Rattus norvegicus N-acetyl-D-glucosamine kinase (Nagk) [P81799]

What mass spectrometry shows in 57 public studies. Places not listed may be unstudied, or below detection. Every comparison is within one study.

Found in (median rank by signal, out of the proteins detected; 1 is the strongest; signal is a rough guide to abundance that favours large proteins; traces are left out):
NR8383 macrophages  rank 190 of 1300 (1 study)
NR8383 cells  rank 390 of 3700 (2 studies, 180 to 590)
prostate  rank 880 of 3900 (1 study)
PC12 cells  rank 790 of 2900 (2 studies, 680 to 910)
C6 cells  rank 740 of 1300 (1 study)
bone marrow mesenchymal stromal cells  rank 1800 of 7300 (1 study)
kidney  rank 1600 of 5100 (5 studies, 1200 to 2300)
cardiac fibroblasts  rank 1200 of 2800 (1 study)
neurointermediate lobe of pituitary  rank 2000 of 7400 (2 studies, 1600 to 2300)
INS-1E cells  rank 2500 of 10000 (1 study)
cultured neuronal cells  rank 2000 of 6300 (1 study)
cochlea  rank 1200 of 2000 (1 study)
lung  rank 2100 of 5100 (3 studies, 1700 to 2100)
kidney tubules  rank 2300 of 5900 (1 study)
spermatocytes  rank 2000 of 4300 (1 study)
spinal cord  rank 2400 of 6200 (3 studies, 2200 to 4700)
testis  rank 1800 of 2900 (3 studies, 1700 to 2400)
liver  rank 2000 of 3700 (7 studies, 1500 to 3600)
atrial cardiomyocytes  rank 2200 of 4400 (1 study)
trigeminal ganglion  rank 2300 of 4800 (1 study)
RCS cells  rank 1900 of 3400 (1 study)
spermatids  rank 2200 of 4200 (1 study)
glomerulus  rank 2600 of 6200 (1 study)
oligodendrocyte precursor cells  rank 2100 of 3400 (1 study)
medial amygdala  rank 2400 of 4500 (1 study)
left atrium  rank 2700 of 5600 (1 study)
Sertoli cells  rank 2400 of 4400 (1 study)
right atrium  rank 2800 of 5700 (1 study)
submandibular gland  rank 2500 of 4700 (1 study)
cardiomyocytes  rank 2400 of 4000 (3 studies, 1800 to 2600)
cerebral cortex  rank 2400 of 3900 (1 study)
cortical neurons  rank 2600 of 4700 (1 study)
lateral septum  rank 2400 of 3800 (1 study)
left ventricle  rank 2900 of 5400 (1 study)
right ventricle  rank 2900 of 5300 (1 study)
hippocampus  rank 3600 of 8000 (3 studies, 2700 to 3900)
INS-1 cells  rank 2900 of 5000 (1 study)
heart  rank 2800 of 4600 (5 studies, 2300 to 4400)
heart left ventricle  rank 2600 of 3900 (1 study)
medial prefrontal cortex  rank 3100 of 4500 (1 study)
cerebellum molecular layer  rank 3300 of 5100 (1 study)
frontal cortex  rank 3800 of 5800 (2 studies, 3000 to 4700)
primitive heart tube  rank 4300 of 7100 (1 study)

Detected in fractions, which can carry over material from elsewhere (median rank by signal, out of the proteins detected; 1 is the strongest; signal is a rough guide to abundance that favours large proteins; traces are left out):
INS-1E cells, cytoplasm  rank 1100 of 6800 (1 study)

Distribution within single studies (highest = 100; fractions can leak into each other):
kidney 100, lung 55, testis 51, skeletal muscle 27
fractions of INS-1E cells: cytoplasm 100, whole 31, nucleus 1, membranes 1

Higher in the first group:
membrane-enriched fraction of rat L6 myoblast cell line differentiated into myotubes; 3 days of differentiation vs undifferentiated myoblasts: 1.6-fold (n=3)
membrane-enriched fraction of rat L6 myoblast cell line differentiated into myotubes; 7-day myotubes vs undifferentiated myoblasts: 2.5-fold (n=3)
neonatal rat ventricular myocytes in culture; Tbx18 transduction vs GFP transduction: 1.6-fold (n=5)

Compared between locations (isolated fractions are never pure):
Rattus norvegicus; cardiac fibroblasts vs cardiomyocytes: 2.3-fold higher (n=3)
Rattus norvegicus INS-1E cells; cytoplasm vs total lysate: 2.5-fold higher (n=3)
Rattus norvegicus INS-1E cells; membrane fraction vs total lysate: 38-fold lower (n=3)
Rattus norvegicus INS-1E cells; nucleus vs total lysate: 19-fold lower (n=3)
Rattus norvegicus; kidney vs lung: 2.2-fold higher (n=8, technical repeats)
Rattus norvegicus; lung vs kidney: 1.9-fold lower (n=4)
Rattus norvegicus; leg muscle vs kidney: 3.3-fold lower (n=4)
Rattus norvegicus; testis vs kidney: 1.9-fold lower (n=4)